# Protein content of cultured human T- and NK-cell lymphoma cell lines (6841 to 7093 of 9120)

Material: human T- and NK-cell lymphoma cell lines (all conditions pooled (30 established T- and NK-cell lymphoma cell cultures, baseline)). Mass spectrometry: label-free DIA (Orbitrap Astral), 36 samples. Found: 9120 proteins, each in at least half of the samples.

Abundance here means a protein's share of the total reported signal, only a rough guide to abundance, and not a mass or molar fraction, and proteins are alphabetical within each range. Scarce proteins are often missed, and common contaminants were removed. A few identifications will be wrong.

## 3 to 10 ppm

| Gene | Description |
| --- | --- |
| ABCC4 | ATP-binding cassette sub-family C member 4 |
| ABHD17A | Alpha/beta hydrolase domain-containing protein 17A |
| ABHD17B | Alpha/beta hydrolase domain-containing protein 17B |
| ABLIM1 | Actin-binding LIM protein 1 |
| ABTB2 | Ankyrin repeat and BTB/POZ domain-containing protein 2 |
| ACBD5 | Acyl-CoA-binding domain-containing protein 5 |
| ADAM9 | Disintegrin and metalloproteinase domain-containing protein 9 |
| ADAT2 | tRNA-specific adenosine deaminase 2 |
| AGMAT | Guanidino acid hydrolase, mitochondrial |
| AGPAT2 | 1-acyl-sn-glycerol-3-phosphate acyltransferase beta |
| AMACR | Alpha-methylacyl-CoA racemase |
| ANKRD50 | Ankyrin repeat domain-containing protein 50 |
| AP1AR | AP-1 complex-associated regulatory protein |
| APBB1 | Amyloid beta precursor protein binding family B member 1 |
| APOBEC3D | DNA dC->dU-editing enzyme APOBEC-3D |
| ARAP2 | Arf-GAP with Rho-GAP domain, ANK repeat and PH domain-containing protein 2 |
| ARL6IP6 | ADP-ribosylation factor-like protein 6-interacting protein 6 |
| ARMC10 | Armadillo repeat-containing protein 10 |
| ASB8 | Ankyrin repeat and SOCS box protein 8 |
| ASRGL1 | Isoaspartyl peptidase/L-asparaginase |
| ATP13A3 | Polyamine-transporting ATPase 13A3 |
| ATP2A3 | Sarcoplasmic/endoplasmic reticulum calcium ATPase 3 |
| AXIN1 | Axin-1 |
| BBS7 | BBSome complex member BBS7 |
| BCAR1 | Breast cancer anti-estrogen resistance protein 1 |
| BCORL1 | BCL-6 corepressor-like protein 1 |
| BOD1 | Biorientation of chromosomes in cell division protein 1 |
| BRWD1 | Bromodomain and WD repeat-containing protein 1 |
| C19orf47 | Uncharacterized protein C19orf47 |
| C1orf174 | UPF0688 protein C1orf174 |
| C6orf120 | UPF0669 protein C6orf120 |
| CA13 | Carbonic anhydrase 13 |
| CAB39L | Calcium-binding protein 39-like |
| CCDC61 | Centrosomal protein CCDC61 |
| CCDC82 | Coiled-coil domain-containing protein 82 |
| CCNQ | Cyclin-Q |
| CCNY | Cyclin-Y |
| CD38 | ADP-ribosyl cyclase/cyclic ADP-ribose hydrolase 1 |
| CD3D | T-cell surface glycoprotein CD3 delta chain |
| CD86 | T-lymphocyte activation antigen CD86 |
| CDC6 | Cell division control protein 6 homolog |
| CDIN1 | CDAN1-interacting nuclease 1 |
| CDKN2C | Cyclin-dependent kinase 4 inhibitor C |
| CDKN3 | Cyclin-dependent kinase inhibitor 3 |
| CENPO | Centromere protein O |
| CEP120 | Centrosomal protein of 120 kDa |
| CFAP410 | Cilia- and flagella-associated protein 410 |
| CFAP97 | Cilia- and flagella-associated protein 97 |
| CGNL1 | Cingulin-like protein 1 |
| CHD6 | Chromodomain-helicase-DNA-binding protein 6 |
| CHN1 | N-chimaerin |
| CHPF2 | Chondroitin sulfate glucuronyltransferase |
| CHST12 | Carbohydrate sulfotransferase 12 |
| CLCN3 | H(+)/Cl(-) exchange transporter 3 |
| COMTD1 | Catechol O-methyltransferase domain-containing protein 1 |
| CSRP2 | Cysteine and glycine-rich protein 2 |
| DENND11 | DENN domain-containing protein 11 |
| DERL2 | Derlin-2 |
| DGCR6L | Protein DGCR6L |
| DGKQ | Diacylglycerol kinase theta |
| DHDDS | Dehydrodolichyl diphosphate synthase complex subunit DHDDS |
| DIP2A | Disco-interacting protein 2 homolog A |
| DIXDC1 | Dixin |
| DNAJB5 | DnaJ homolog subfamily B member 5 |
| DST | Dystonin |
| EFNB1 | Ephrin-B1 |
| EPS8L2 | Epidermal growth factor receptor kinase substrate 8-like protein 2 |
| ETFRF1 | Electron transfer flavoprotein regulatory factor 1 |
| ETV3 | ETS translocation variant 3 |
| EXPH5 | Exophilin-5 |
| FAM3A | Protein FAM3A |
| FANCE | Fanconi anemia group E protein |
| FBXL3 | F-box/LRR-repeat protein 3 |
| FKRP | Ribitol 5-phosphate transferase FKRP |
| FLVCR1 | Choline/ethanolamine transporter FLVCR1 |
| FURIN | Furin |
| GAB2 | GRB2-associated-binding protein 2 |
| GALNT10 | Polypeptide N-acetylgalactosaminyltransferase 10 |
| GATAD1 | GATA zinc finger domain-containing protein 1 |
| GOLT1B | Vesicle transport protein GOT1B |
| GRAMD1B | Protein Aster-B |
| HACD2 | Very-long-chain (3R)-3-hydroxyacyl-CoA dehydratase 2 |
| HECTD4 | Probable E3 ubiquitin-protein ligase HECTD4 |
| HERPUD1 | Homocysteine-responsive endoplasmic reticulum-resident ubiquitin-like domain member 1 protein |
| HLA-F | HLA class I histocompatibility antigen, alpha chain F |
| HMOX1 | Heme oxygenase 1 |
| HOMER3 | Homer protein homolog 3 |
| HROB | Homologous recombination OB-fold protein |
| HSP90AA5P | Putative heat shock protein HSP 90-alpha A5 |
| IFT22 | Intraflagellar transport protein 22 homolog |
| IFT56 | Intraflagellar transport protein 56 |
| INO80E | INO80 complex subunit E |
| IQSEC1 | IQ motif and SEC7 domain-containing protein 1 |
| ITPKB | Inositol-trisphosphate 3-kinase B |
| ITPR2 | Inositol 1,4,5-trisphosphate-gated calcium channel ITPR2 |
| ITPRIPL1 | Inositol 1,4,5-trisphosphate receptor-interacting protein-like 1 |
| JADE1 | Protein Jade-1 |
| JAKMIP2 | Janus kinase and microtubule-interacting protein 2 |
| JMJD8 | JmjC domain-containing protein 8 |
| KAT2A | Histone acetyltransferase KAT2A |
| KIAA1191 | Putative monooxygenase p33MONOX |
| KLHL12 | Kelch-like protein 12 |
| L3MBTL2 | Lethal(3)malignant brain tumor-like protein 2 |
| LGMN | Legumain |
| LMBRD2 | G-protein coupled receptor-associated protein LMBRD2 |
| LMO4 | LIM domain transcription factor LMO4 |
| MAGI3 | Membrane-associated guanylate kinase, WW and PDZ domain-containing protein 3 |
| MANEA | Glycoprotein endo-alpha-1,2-mannosidase |
| MAP4K3 | Mitogen-activated protein kinase kinase kinase kinase 3 |
| MAPK11 | Mitogen-activated protein kinase 11 |
| MAPK8IP3 | C-Jun-amino-terminal kinase-interacting protein 3 |
| MCM8 | DNA helicase MCM8 |
| ME1 | NADP-dependent malic enzyme |
| MEIOB | Meiosis-specific with OB domain-containing protein |
| METTL4 | N(6)-adenine-specific methyltransferase METTL4 |
| MEX3C | RNA-binding E3 ubiquitin-protein ligase MEX3C |
| MFSD1 | Lysosomal dipeptide transporter MFSD1 |
| MFSD5 | Molybdate-anion transporter |
| MFSD6 | Major facilitator superfamily domain-containing protein 6 |
| MGST3 | Glutathione S-transferase 3, mitochondrial |
| MICAL3 | [F-actin]-monooxygenase MICAL3 |
| MIIP | Migration and invasion-inhibitory protein |
| MROH1 | Maestro heat-like repeat-containing protein family member 1 |
| MTCH1 | Mitochondrial carrier homolog 1 |
| MTFR1 | Mitochondrial fission regulator 1 |
| MUTYH | Adenine DNA glycosylase |
| NAT14 | Probable N-acetyltransferase 14 |
| NDEL1 | Nuclear distribution protein nudE-like 1 |
| NDFIP2 | NEDD4 family-interacting protein 2 |
| NDUFA13 | NADH dehydrogenase [ubiquinone] 1 alpha subcomplex subunit 13 |
| NDUFB1 | NADH dehydrogenase [ubiquinone] 1 beta subcomplex subunit 1 |
| NDUFV3 | NADH dehydrogenase [ubiquinone] flavoprotein 3, mitochondrial |
| NEIL2 | Endonuclease 8-like 2 |
| NIPAL3 | NIPA-like protein 3 |
| NLRC3 | NLR family CARD domain-containing protein 3 |
| NLRP7 | NACHT, LRR and PYD domains-containing protein 7 |
| NPEPL1 | Probable aminopeptidase NPEPL1 |
| NPRL2 | GATOR1 complex protein NPRL2 |
| NRROS | Transforming growth factor beta activator LRRC33 |
| NUS1 | Dehydrodolichyl diphosphate synthase complex subunit NUS1 |
| ODF2 | Outer dense fiber protein 2 |
| OXA1L | Mitochondrial inner membrane protein OXA1L |
| PABIR1 | PPP2R1A-PPP2R2A-interacting phosphatase regulator 1 |
| PAFAH2 | Platelet-activating factor acetylhydrolase 2, cytoplasmic |
| PANX1 | Pannexin-1 |
| PDE4D | 3',5'-cyclic-AMP phosphodiesterase 4D |
| PDE7A | High affinity 3',5'-cyclic-AMP phosphodiesterase 7A |
| PDK2 | [Pyruvate dehydrogenase (acetyl-transferring)] kinase isozyme 2, mitochondrial |
| PEX16 | Peroxisomal membrane protein PEX16 |
| PFKFB4 | 6-phosphofructo-2-kinase/fructose-2,6-bisphosphatase 4 |
| PHF12 | PHD finger protein 12 |
| PHLPP1 | PH domain leucine-rich repeat-containing protein phosphatase 1 |
| PHYKPL | 5-phosphohydroxy-L-lysine phospho-lyase |
| PLAAT3 | Phospholipase A and acyltransferase 3 |
| PLCL2 | Inactive phospholipase C-like protein 2 |
| PLD1 | Phospholipase D1 |
| PODXL | Podocalyxin |
| POLK | DNA polymerase kappa |
| POLL | DNA polymerase lambda |
| POLM | DNA-directed DNA/RNA polymerase mu |
| PON2 | Serum paraoxonase/arylesterase 2 |
| PRKAB2 | 5'-AMP-activated protein kinase subunit beta-2 |
| PRKX | cAMP-dependent protein kinase catalytic subunit PRKX |
| PRNP | Major prion protein |
| PRUNE2 | Protein prune homolog 2 |
| PRXL2B | Prostamide/prostaglandin F synthase |
| PSRC1 | Proline/serine-rich coiled-coil protein 1 |
| PVR | Poliovirus receptor |
| PXMP4 | Peroxisomal membrane protein 4 |
| PXYLP1 | 2-phosphoxylose phosphatase 1 |
| RAG1 | V(D)J recombination-activating protein 1 |
| RASSF3 | Ras association domain-containing protein 3 |
| RBSN | Rabenosyn-5 |
| RCAN1 | Calcipressin-1 |
| RDH10 | Retinol dehydrogenase 10 |
| REXO4 | RNA exonuclease 4 |
| RFX2 | DNA-binding protein RFX2 |
| RIPOR1 | Rho family-interacting cell polarization regulator 1 |
| RLIM | E3 ubiquitin-protein ligase RLIM |
| RNF146 | E3 ubiquitin-protein ligase RNF146 |
| RNF216 | E3 ubiquitin-protein ligase RNF216 |
| ROMO1 | Reactive oxygen species modulator 1 |
| RPGR | X-linked retinitis pigmentosa GTPase regulator |
| RPL37 | Large ribosomal subunit protein eL37 |
| RPS6KC1 | Ribosomal protein S6 kinase delta-1 |
| RUBCNL | Protein associated with UVRAG as autophagy enhancer |
| RUNX3 | Runt-related transcription factor 3 |
| S1PR1 | Sphingosine 1-phosphate receptor 1 |
| SCLT1 | Sodium channel and clathrin linker 1 |
| SDHC | Succinate dehydrogenase cytochrome b560 subunit, mitochondrial |
| SEC22A | Vesicle-trafficking protein SEC22a |
| SELENOP | Selenoprotein P |
| SELENOW | Selenoprotein W |
| SENP8 | Sentrin-specific protease 8 |
| SETD5 | Histone-lysine N-methyltransferase SETD5 |
| SGMS1 | Phosphatidylcholine:ceramide cholinephosphotransferase 1 |
| SIAH2 | E3 ubiquitin-protein ligase SIAH2 |
| SKAP2 | Src kinase-associated phosphoprotein 2 |
| SLC25A11 | Mitochondrial 2-oxoglutarate/malate carrier protein |
| SLC25A17 | Peroxisomal membrane protein PMP34 |
| SLC35F6 | Solute carrier family 35 member F6 |
| SLC52A2 | Solute carrier family 52, riboflavin transporter, member 2 |
| SLCO3A1 | Solute carrier organic anion transporter family member 3A1 |
| SLMAP | Sarcolemmal membrane-associated protein |
| SMIM13 | Small integral membrane protein 13 |
| SMPDL3A | Cyclic GMP-AMP phosphodiesterase SMPDL3A |
| SNRK | SNF-related serine/threonine-protein kinase |
| SORL1 | Sortilin-related receptor |
| SPATA2 | Spermatogenesis-associated protein 2 |
| SPATA33 | Spermatogenesis-associated protein 33 |
| SPIN4 | Spindlin-4 |
| SPRYD3 | SPRY domain-containing protein 3 |
| SRCAP | Helicase SRCAP |
| SSX2IP | Afadin- and alpha-actinin-binding protein |
| STARD10 | START domain-containing protein 10 |
| STXBP6 | Syntaxin-binding protein 6 |
| TAF1B | TATA box-binding protein-associated factor RNA polymerase I subunit B |
| TASP1 | Threonine aspartase 1 |
| TATDN2 | 3'-5' RNA nuclease TATDN2 |
| TATDN3 | Deoxyribonuclease TATDN3 |
| TEDC2 | Tubulin epsilon and delta complex protein 2 |
| TEN1 | CST complex subunit TEN1 |
| TGDS | dTDP-D-glucose 4,6-dehydratase |
| THAP4 | Peroxynitrite isomerase THAP4 |
| TIMM10B | Mitochondrial import inner membrane translocase subunit Tim10 B |
| TMEM147 | BOS complex subunit TMEM147 |
| TMEM154 | Transmembrane protein 154 |
| TMEM94 | Transmembrane protein 94 |
| TNFAIP8L2 | Tumor necrosis factor alpha-induced protein 8-like protein 2 |
| TRAF4 | TNF receptor-associated factor 4 |
| TRIM14 | Tripartite motif-containing protein 14 |
| TROAP | Tastin |
| TRPT1 | tRNA 2'-phosphotransferase 1 |
| TTYH3 | Protein tweety homolog 3 |
| USP20 | Ubiquitin carboxyl-terminal hydrolase 20 |
| UXS1 | UDP-glucuronic acid decarboxylase 1 |
| VCPKMT | Protein N-lysine methyltransferase METTL21D |
| VGLL4 | Transcription cofactor vestigial-like protein 4 |
| VMA22 | Vacuolar ATPase assembly protein VMA22 |
| VPS13B | Intermembrane lipid transfer protein VPS13B |
| WIPI1 | WD repeat domain phosphoinositide-interacting protein 1 |
| WWC2 | Protein WWC2 |
| YIF1B | Protein YIF1B |
| ZDHHC17 | Palmitoyltransferase ZDHHC17 |
| ZHX3 | Zinc fingers and homeoboxes protein 3 |
| ZNF106 | Zinc finger protein 106 |
| ZNF185 | Zinc finger protein 185 |
| ZNF24 | Zinc finger protein 24 |
| ZNF267 | Zinc finger protein 267 |
| ZNF768 | Zinc finger protein 768 |
| ZNF92 | Zinc finger protein 92 |
| ZNRF1 | E3 ubiquitin-protein ligase ZNRF1 |
| ZRSR2 | U2 small nuclear ribonucleoprotein auxiliary factor 35 kDa subunit-related protein 2 |